Title: Drosophila melanogaster Rhodanese domain-containing protein CG4456 (CG4456)

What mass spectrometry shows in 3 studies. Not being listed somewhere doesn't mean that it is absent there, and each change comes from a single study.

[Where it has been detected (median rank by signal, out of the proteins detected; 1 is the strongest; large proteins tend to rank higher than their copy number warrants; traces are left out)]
testis — #3200 of 5700 (1 study)

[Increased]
fat body of third instar Drosophila melanogaster larvae | POLγ exonuclease-deficient mtDNA mutator vs tamas wild-type control | 2.5-fold (n=4)
Drosophila melanogaster prepupae | Lsp2 knockdown vs control | 1.6-fold (n=6)

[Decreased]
adult female Drosophila melanogaster at day 4 | Lsp2 RNAi vs lacZ RNAi control | 1.5-fold (n=6)
whole third instar Drosophila melanogaster larvae | heterozygous atg2 mutation vs mtDNA mutator alone | 1.6-fold (n=4)